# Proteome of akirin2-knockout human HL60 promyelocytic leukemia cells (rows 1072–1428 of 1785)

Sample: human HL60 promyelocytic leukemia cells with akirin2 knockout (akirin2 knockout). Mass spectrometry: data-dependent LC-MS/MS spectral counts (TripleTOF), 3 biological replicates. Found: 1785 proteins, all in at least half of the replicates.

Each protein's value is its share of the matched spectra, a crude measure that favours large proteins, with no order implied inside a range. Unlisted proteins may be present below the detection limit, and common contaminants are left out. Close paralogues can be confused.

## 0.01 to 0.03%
gene	protein
AARSD1	Alanyl-tRNA editing protein Aarsd1
AASDHPPT	L-aminoadipate-semialdehyde dehydrogenase-phosphopantetheinyl transferase
ABHD14B	Putative protein-lysine deacylase ABHD14B
ACOT13	Acyl-coenzyme A thioesterase 13
ACSL1	Long-chain-fatty-acid--CoA ligase 1
ADI1	Acireductone dioxygenase
AGK	Acylglycerol kinase, mitochondrial
AIMP2	Aminoacyl tRNA synthase complex-interacting multifunctional protein 2
ALDH9A1	4-trimethylaminobutyraldehyde dehydrogenase
ANXA3	Annexin A3
APPL1	DCC-interacting protein 13-alpha
ARL8A	ADP-ribosylation factor-like protein 8A
ARL8B	ADP-ribosylation factor-like protein 8B
ARPC5L	Actin-related protein 2/3 complex subunit 5-like protein
ARSB	Arylsulfatase B
ATG3	Ubiquitin-like-conjugating enzyme ATG3
ATOX1	Copper transport protein ATOX1
ATP1B3	Sodium/potassium-transporting ATPase subunit beta-3
ATP2A2	Sarcoplasmic/endoplasmic reticulum calcium ATPase 2
ATP5MK	ATP synthase F(0) complex subunit k, mitochondrial
ATP5PB	ATP synthase peripheral stalk subunit b, mitochondrial
ATP5PF	ATP synthase peripheral stalk subunit F6, mitochondrial
ATP6V0D1	V-type proton ATPase subunit d 1
B2M	Beta-2-microglobulin
BAG2	BAG family molecular chaperone regulator 2
BCAP31	B-cell receptor-associated protein 31
BDH1	D-beta-hydroxybutyrate dehydrogenase, mitochondrial
BRIX1	Ribosome biogenesis protein BRX1 homolog
BTK	Tyrosine-protein kinase BTK
C11orf98	Uncharacterized protein C11orf98
CA2	Carbonic anhydrase 2
CAB39	Calcium-binding protein 39
CALU	Calumenin
CAPNS1	Calpain small subunit 1
CAPZA2	F-actin-capping protein subunit alpha-2
CARS2	Probable cysteine--tRNA ligase, mitochondrial
CCDC47	PAT complex subunit CCDC47
CDC73	Parafibromin
CDK5RAP3	CDK5 regulatory subunit-associated protein 3
CDV3	Protein CDV3 homolog
CEBPZ	CCAAT/enhancer-binding protein zeta
CELF2	CUGBP Elav-like family member 2
CHD1L	Chromodomain-helicase-DNA-binding protein 1-like
CHMP4A	Charged multivesicular body protein 4a
CHMP4B	Charged multivesicular body protein 4b
CHORDC1	Cysteine and histidine-rich domain-containing protein 1
CIRBP	Cold-inducible RNA-binding protein
CISD1	CDGSH iron-sulfur domain-containing protein 1
CLC	Galectin-10
CLINT1	Clathrin interactor 1
CLPB	Mitochondrial disaggregase
CLPX	ATP-dependent clpX-like chaperone, mitochondrial
COASY	Bifunctional coenzyme A synthase
COPB1	Coatomer subunit beta
COPG2	Coatomer subunit gamma-2
COPS2	COP9 signalosome complex subunit 2
COPS3	COP9 signalosome complex subunit 3
COQ8A	Atypical kinase COQ8A, mitochondrial
CORO1C	Coronin-1C
CPOX	Oxygen-dependent coproporphyrinogen-III oxidase, mitochondrial
CRYZ	Quinone oxidoreductase
CST7	Cystatin-F
CUL3	Cullin-3
CYC1	Cytochrome c1, heme protein, mitochondrial
CYRIB	CYFIP-related Rac1 interactor B
CZIB	CXXC motif containing zinc binding protein
DAD1	Dolichyl-diphosphooligosaccharide--protein glycosyltransferase subunit DAD1
DARS2	Aspartate--tRNA ligase, mitochondrial
DCAF7	DDB1- and CUL4-associated factor 7
DNAJA3	DnaJ homolog subfamily A member 3, mitochondrial
DOCK2	Dedicator of cytokinesis protein 2
DPP9	Dipeptidyl peptidase 9
DTYMK	Thymidylate kinase
EBNA1BP2	EBNA1 binding protein 2, isoform CRA_d
ECPAS	Proteasome adapter and scaffold protein ECM29
EIF2A	Eukaryotic translation initiation factor 2A
EIF2B3	Translation initiation factor eIF2B subunit gamma
ELAC2	Zinc phosphodiesterase ELAC protein 2
ENOPH1	Enolase-phosphatase E1
ERH	Enhancer of rudimentary homolog
ERLIN1	Erlin-1
EXOSC10	Exosome complex component 10
EXOSC2	Exosome complex component RRP4
FAF1	FAS-associated factor 1
FDFT1	Squalene synthase
FKBP2	Peptidyl-prolyl cis-trans isomerase FKBP2
FKBP3	Peptidyl-prolyl cis-trans isomerase FKBP3
FKBP8	Peptidyl-prolyl cis-trans isomerase FKBP8
FLII	Protein flightless-1 homolog
FNBP1	Formin-binding protein 1
FTL	Ferritin light chain
FUBP3	Far upstream element-binding protein 3
GALK1	Galactokinase
GAPVD1	GTPase-activating protein and VPS9 domain-containing protein 1
GIT1	ARF GTPase-activating protein GIT1
GM2A	Ganglioside GM2 activator
GMDS	GDP-mannose 4,6 dehydratase
GMPPB	Mannose-1-phosphate guanylyltransferase catalytic subunit beta
GNB4	Guanine nucleotide-binding protein subunit beta-4
GNS	N-acetylglucosamine-6-sulfatase
GOT1	Aspartate aminotransferase, cytoplasmic
GPD1L	Glycerol-3-phosphate dehydrogenase 1-like protein
GPS1	COP9 signalosome complex subunit 1
GPX4	Phospholipid hydroperoxide glutathione peroxidase GPX4
GRHPR	Glyoxylate reductase/hydroxypyruvate reductase
GRWD1	Glutamate-rich WD repeat-containing protein 1
HEBP1	Heme-binding protein 1
HIBCH	3-hydroxyisobutyryl-CoA hydrolase, mitochondrial
HMGCS1	Hydroxymethylglutaryl-CoA synthase, cytoplasmic
HNRNPLL	Heterogeneous nuclear ribonucleoprotein L-like
HSPBP1	Hsp70-binding protein 1
IDE	Insulin-degrading enzyme
IDH3B	Isocitrate dehydrogenase [NAD] subunit beta, mitochondrial
IDH3G	Isocitrate dehydrogenase [NAD] subunit gamma, mitochondrial
IGF2BP1	Insulin-like growth factor 2 mRNA-binding protein 1
IGF2BP3	Insulin-like growth factor 2 mRNA-binding protein 3
IK	Protein Red
ILK	Scaffold protein ILK
IMPDH1	Inosine-5'-monophosphate dehydrogenase 1
IST1	IST1 homolog
ITGB1	Integrin beta-1
KPNA4	Importin subunit alpha-3
KYAT3	Kynurenine--oxoglutarate transaminase 3
LAMP1	Lysosome-associated membrane glycoprotein 1
LAMTOR2	Ragulator complex protein LAMTOR2
LBR	Delta(14)-sterol reductase LBR
LETM1	Mitochondrial proton/calcium exchanger protein
LGALS1	Galectin-1
LOC400499	Vitellogenin domain-containing protein
LRRC40	Leucine-rich repeat-containing protein 40
LRRFIP1	Leucine-rich repeat flightless-interacting protein 1
LSM2	U6 snRNA-associated Sm-like protein LSm2
LSM5	U6 snRNA-associated Sm-like protein LSm5
LYPLA1	Acyl-protein thioesterase 1
MACROD1	ADP-ribose glycohydrolase MACROD1
MAP4	Microtubule-associated protein 4
MDC1	Mediator of DNA damage checkpoint protein 1
MEMO1	Protein MEMO1
MLEC	Malectin
MOB1A	MOB kinase activator 1A
MPST	3-mercaptopyruvate sulfurtransferase
MRE11	Double-strand break repair protein MRE11
MRI1	Methylthioribose-1-phosphate isomerase
MRPL13	Large ribosomal subunit protein uL13m
MRPL14	Large ribosomal subunit protein uL14m
MRPL18	Large ribosomal subunit protein uL18m
MRPL19	Large ribosomal subunit protein bL19m
MRPL24	Large ribosomal subunit protein uL24m
MRPL38	Large ribosomal subunit protein mL38
MRPL47	Large ribosomal subunit protein uL29m
MRPL49	Large ribosomal subunit protein mL49
MRPS23	Small ribosomal subunit protein mS23
MSRA	Mitochondrial peptide methionine sulfoxide reductase
MTCH2	Mitochondrial carrier homolog 2
MTDH	Protein LYRIC
MTREX	Exosome RNA helicase MTR4
MZB1	Marginal zone B- and B1-cell-specific protein
NADSYN1	Glutamine-dependent NAD(+) synthetase
NAMPT	Nicotinamide phosphoribosyltransferase
NDUFA13	NADH dehydrogenase [ubiquinone] 1 alpha subcomplex subunit 13
NDUFA4	Cytochrome c oxidase subunit NDUFA4
NDUFA8	NADH dehydrogenase [ubiquinone] 1 alpha subcomplex subunit 8
NDUFA9	NADH dehydrogenase [ubiquinone] 1 alpha subcomplex subunit 9, mitochondrial
NDUFB3	NADH dehydrogenase [ubiquinone] 1 beta subcomplex subunit 3
NDUFS2	NADH dehydrogenase [ubiquinone] iron-sulfur protein 2, mitochondrial
NDUFV1	NADH dehydrogenase [ubiquinone] flavoprotein 1, mitochondrial
NDUFV2	NADH dehydrogenase [ubiquinone] flavoprotein 2, mitochondrial
NECTIN1	Nectin-1
NEDD8	Ubiquitin-like protein NEDD8
NIBAN1	Protein Niban 1
NIPSNAP3A	Protein NipSnap homolog 3A
NLE1	Notchless protein homolog 1
NMT1	Glycylpeptide N-tetradecanoyltransferase 1
NOB1	RNA-binding protein NOB1
NOL6	Nucleolar protein 6
NUDT1	Oxidized purine nucleoside triphosphate hydrolase
NUDT5	ADP-sugar pyrophosphatase
NUP153	Nuclear pore complex protein Nup153
NUP160	Nuclear pore complex protein Nup160
NUP62	Nuclear pore glycoprotein p62
OGT	UDP-N-acetylglucosamine--peptide N-acetylglucosaminyltransferase 110 kDa subunit
OSTC	Oligosaccharyltransferase complex subunit OSTC
OSTF1	Osteoclast-stimulating factor 1
PABPC4	Polyadenylate-binding protein 4
PAK1IP1	p21-activated protein kinase-interacting protein 1
PAXX	Protein PAXX
PDE12	2',5'-phosphodiesterase 12
PDS5B	Sister chromatid cohesion protein PDS5 homolog B
PDXK	Pyridoxal kinase
PFDN1	Prefoldin subunit 1
PFDN4	Prefoldin subunit 4
PFDN6	Prefoldin subunit 6
PFKP	ATP-dependent 6-phosphofructokinase, platelet type
PGP	Glycerol-3-phosphate phosphatase
PIN1	Peptidyl-prolyl cis-trans isomerase NIMA-interacting 1
PITHD1	PITH domain-containing protein 1
PLCG2	1-phosphatidylinositol 4,5-bisphosphate phosphodiesterase gamma-2
PM20D2	Xaa-Arg dipeptidase
PMM2	Phosphomannomutase 2
PNPO	Pyridoxine-5'-phosphate oxidase
POLDIP3	Polymerase delta-interacting protein 3
POLR1C	DNA-directed RNA polymerases I and III subunit RPAC1
POLR2B	DNA-directed RNA polymerase II subunit RPB2
POLR2E	DNA-directed RNA polymerases I, II, and III subunit RPABC1
PPID	Peptidyl-prolyl cis-trans isomerase D
PPIL1	Peptidyl-prolyl cis-trans isomerase-like 1
PPP1CB	Serine/threonine-protein phosphatase PP1-beta catalytic subunit
PPP2R2A	Serine/threonine-protein phosphatase 2A 55 kDa regulatory subunit B alpha isoform
PPP6C	Serine/threonine-protein phosphatase 6 catalytic subunit
PRCP	Lysosomal Pro-X carboxypeptidase
PRKAA1	5'-AMP-activated protein kinase catalytic subunit alpha-1
PRPF31	U4/U6 small nuclear ribonucleoprotein Prp31
PRPF4	U4/U6 small nuclear ribonucleoprotein Prp4
PRPF6	Pre-mRNA-processing factor 6
PSMD8	26S proteasome non-ATPase regulatory subunit 8
PSMD9	26S proteasome non-ATPase regulatory subunit 9
PTGR1	Prostaglandin reductase 1
PTPN1	Tyrosine-protein phosphatase non-receptor type 1
PTPN11	Tyrosine-protein phosphatase non-receptor type 11
PTRH2	Peptidyl-tRNA hydrolase 2, mitochondrial
PWP1	Periodic tryptophan protein 1 homolog
QDPR	Dihydropteridine reductase
QPRT	Nicotinate-nucleotide pyrophosphorylase [carboxylating]
RAB14	Ras-related protein Rab-14
RAB21	Ras-related protein Rab-21
RAB27A	Ras-related protein Rab-27A
RAB2A/RAB2B	Ras-related protein Rab-2A
RAC1	Ras-related C3 botulinum toxin substrate 1
RAE1	mRNA export factor RAE1
RALA/RALB	Ras-related protein Ral-A
RBM15	RNA-binding protein 15
RBM28	RNA-binding protein 28
RBM3	RNA-binding protein 3
RCOR1	REST corepressor 1
RECQL	ATP-dependent DNA helicase Q1
RFC3	Replication factor C subunit 3
RPF2	Ribosome production factor 2 homolog
RPIA	Ribose-5-phosphate isomerase
RPL29	Large ribosomal subunit protein eL29
RPRD1B	Regulation of nuclear pre-mRNA domain-containing protein 1B
RRP1B	Ribosomal RNA processing protein 1 homolog B
RRS1	Ribosome biogenesis regulatory protein homolog
RTF2	Replication termination factor 2
RTN4	Reticulon-4
RTRAF	RNA transcription, translation and transport factor protein
SDHA	Succinate dehydrogenase [ubiquinone] flavoprotein subunit, mitochondrial
SEC11C	Signal peptidase complex catalytic subunit SEC11C
SEC23A	Protein transport protein Sec23A
SEC63	Translocation protein SEC63 homolog
SEH1L	Nucleoporin SEH1
SEPTIN9	Septin-9
SH3BGRL3	SH3 domain-binding glutamic acid-rich-like protein 3
SH3BP1	SH3 domain-binding protein 1
SKAP2	Src kinase-associated phosphoprotein 2
SMARCD2	SWI/SNF-related matrix-associated actin-dependent regulator of chromatin subfamily D member 2
SMARCE1	SWI/SNF-related matrix-associated actin-dependent regulator of chromatin subfamily E member 1
SMC3	Structural maintenance of chromosomes protein 3
SNRPC	U1 small nuclear ribonucleoprotein C
SNRPE	Small nuclear ribonucleoprotein E
SNX5	Sorting nexin-5
SNX6	Sorting nexin-6
SON	Protein SON
SPART	Spartin
SPCS3	Signal peptidase complex subunit 3
SPTLC1	Serine palmitoyltransferase 1
SRP54	Signal recognition particle subunit SRP54
SRPK1	SRSF protein kinase 1
SRSF10	Serine/arginine-rich splicing factor 10
SRSF3	Serine/arginine-rich splicing factor 3
SSRP1	FACT complex subunit SSRP1
STAG2	Cohesin subunit SA-2
STK10	Serine/threonine-protein kinase 10
SUCLG1	Succinate--CoA ligase [ADP/GDP-forming] subunit alpha, mitochondrial
SUMO2	Small ubiquitin-related modifier 2
SUPT5H	Transcription elongation factor SPT5
SURF4	Surfeit locus protein 4
TBL3	Transducin beta-like protein 3
TCERG1	Transcription elongation regulator 1
TECR	Very-long-chain enoyl-CoA reductase
TESC	Calcineurin B homologous protein 3
THOC6	THO complex subunit 6
THYN1	Thymocyte nuclear protein 1
TIMM13	Mitochondrial import inner membrane translocase subunit Tim13
TIMM23/TIMM23B	Mitochondrial import inner membrane translocase subunit Tim23
TIMM50	Mitochondrial import inner membrane translocase subunit TIM50
TIMM8B	Mitochondrial import inner membrane translocase subunit Tim8 B
TIMM9	Mitochondrial import inner membrane translocase subunit Tim9
TMED3	Transmembrane emp24 domain-containing protein 3
TPP1	Tripeptidyl-peptidase 1
TPR	Nucleoprotein TPR
TRIR	Telomerase RNA component interacting RNase
TRMT1	tRNA (guanine(26)-N(2))-dimethyltransferase
TSFM	Elongation factor Ts, mitochondrial
TSR1	Pre-rRNA-processing protein TSR1 homolog
TUBA4A	Tubulin alpha-4A chain
TUBG1/TUBG2	Tubulin gamma-1 chain
UBE2D3	Ubiquitin-conjugating enzyme E2 D3
UBE2G2	Ubiquitin-conjugating enzyme E2 G2
UBE2I	SUMO-conjugating enzyme UBC9
UBR5	E3 ubiquitin-protein ligase UBR5
UBTF	Nucleolar transcription factor 1
UBXN1	UBX domain-containing protein 1
UFM1	Ubiquitin-fold modifier 1
UQCRFS1P1/UQCRFS1	Putative cytochrome b-c1 complex subunit Rieske-like protein 1
UQCRH	Cytochrome b-c1 complex subunit 6, mitochondrial
UROD	Uroporphyrinogen decarboxylase
USO1	General vesicular transport factor p115
USP39	Ubiquitin carboxyl-terminal hydrolase 39
VAMP8	Vesicle-associated membrane protein 8
VIM	Vimentin
WDHD1	WD repeat and HMG-box DNA-binding protein 1
WDR5	WD repeat-containing protein 5
WDR77	Methylosome protein WDR77
WDR82	WD repeat-containing protein 82
XRN2	5'-3' exoribonuclease 2
YME1L1	ATP-dependent zinc metalloprotease YME1L1
ZNRD2	Protein ZNRD2

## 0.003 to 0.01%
gene	protein name
APIP	Methylthioribulose-1-phosphate dehydratase
ARFGAP2	ADP-ribosylation factor GTPase-activating protein 2
ATP6V1C1	V-type proton ATPase subunit C 1
ATP6V1G1	V-type proton ATPase subunit G 1
ATXN2L	Ataxin-2-like protein
BID	BH3-interacting domain death agonist
CNPY3	Protein canopy homolog 3
CTSA	Lysosomal protective protein
DDX24	ATP-dependent RNA helicase DDX24
DFFA	DNA fragmentation factor subunit alpha
DOHH	Deoxyhypusine hydroxylase
G3BP2	Ras GTPase-activating protein-binding protein 2
GTF2F2	General transcription factor IIF subunit 2
HGH1	Protein HGH1 homolog
HLA-A	HLA class I histocompatibility antigen, A alpha chain
ILKAP	Integrin-linked kinase-associated serine/threonine phosphatase 2C
KLHL35	Kelch-like protein 35
LACTB2	Endoribonuclease LACTB2
LANCL1	Glutathione S-transferase LANCL1
MCTS1	Malignant T-cell-amplified sequence 1
MRPL4	Large ribosomal subunit protein uL4m
MRPS22	Small ribosomal subunit protein mS22
MRPS7	Small ribosomal subunit protein uS7m
NELFB	Negative elongation factor B
NXT2	NTF2-related export protein 2
PHF5A	PHD finger-like domain-containing protein 5A
PRDX2	Peroxiredoxin-2
PTGES2	Prostaglandin E synthase 2
PXK	PX domain-containing protein kinase-like protein
S100A4	Protein S100-A4
SCFD1	Sec1 family domain-containing protein 1
SMAP2	Stromal membrane-associated protein 2
TKFC	Triokinase/FMN cyclase
TM9SF2	Transmembrane 9 superfamily member 2
TMED2	Transmembrane emp24 domain-containing protein 2
TMED7	Transmembrane emp24 domain-containing protein 7
TRAPPC3	Trafficking protein particle complex subunit 3
TRIP13	Pachytene checkpoint protein 2 homolog
UQCRB	Cytochrome b-c1 complex subunit 7
WDR3	WD repeat-containing protein 3